== Staphylococcus aureus Uncharacterized protein (SAUSA300_1304) [A0A0H2XH40] ==

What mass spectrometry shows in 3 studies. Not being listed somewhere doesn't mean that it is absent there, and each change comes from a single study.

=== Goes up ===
* cells of Staphylococcus aureus USA300 LAC grown in TSB | 16 h vs 3 h of growth | 1.6x (n=4)
* secreted proteins from Staphylococcus aureus USA300 LAC cultures grown in TSB | 16 h vs 3 h of growth | 1.8x (n=4)
* Staphylococcus aureus JE2 (MRSA) cultures grown on agar | growth on bovine serum vs growth on BHI | 1.6x (n=5)

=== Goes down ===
* Staphylococcus aureus JE2 (MRSA) cultures grown on agar | growth in milk vs growth on BHI | 2.1x (n=5)
* Staphylococcus aureus JE2 (MRSA) cultures grown on agar | growth in milk vs growth on bovine serum | 3.4x (n=5)

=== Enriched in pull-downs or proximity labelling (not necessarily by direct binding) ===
* probe-labelled proteins enriched from live Staphylococcus aureus USA300 TnpdxS cells | PL10 probe enrichment vs DMSO | 47x (n=3)
* probe-labelled proteins enriched from live Staphylococcus aureus USA300 TnpdxS cells | PL11 probe enrichment vs DMSO | 36x (n=3)